LOC100802040 Uncharacterized protein, Glycine max [I1LMA5]

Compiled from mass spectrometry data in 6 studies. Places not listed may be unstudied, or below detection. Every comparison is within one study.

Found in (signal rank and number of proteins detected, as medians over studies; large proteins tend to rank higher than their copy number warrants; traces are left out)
  root | rank 290 of 5500 (1 study)
  radicle | rank 300 of 3100 (1 study)
  leaf | rank 620 of 4500 (2 studies, 550 to 700)
  alternative protein food | rank 1100 of 4300 (1 study)
  tofu | rank 740 of 1300 (1 study)